# Streptomyces coelicolor sapA (Spore-associated protein A)

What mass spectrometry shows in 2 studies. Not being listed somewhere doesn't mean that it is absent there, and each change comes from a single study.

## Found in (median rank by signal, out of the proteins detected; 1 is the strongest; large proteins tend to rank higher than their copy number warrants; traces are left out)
cultured cells — #460 of 1900 (2 studies, 440 to 490)

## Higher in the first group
41 h vs 29 h after inoculation (after vs before phosphate depletion) — mycelium of Streptomyces coelicolor M145 from batch fermentations — quantified only in M145 41 h (n=3)
65 h vs 33 h after inoculation (after vs before phosphate depletion) — mycelium of Streptomyces coelicolor M1152 from batch fermentations — quantified only in M1152 65 h (n=3)

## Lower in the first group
strain 2H1A vs wild type — Streptomyces coelicolor colonies grown on SFM agar — 2.6x (n=3)
strain 2H1I vs wild type — Streptomyces coelicolor colonies grown on SFM agar — 3.4x (n=3)
strain 9H1A vs wild type — Streptomyces coelicolor colonies grown on SFM agar — 2.1x (n=3)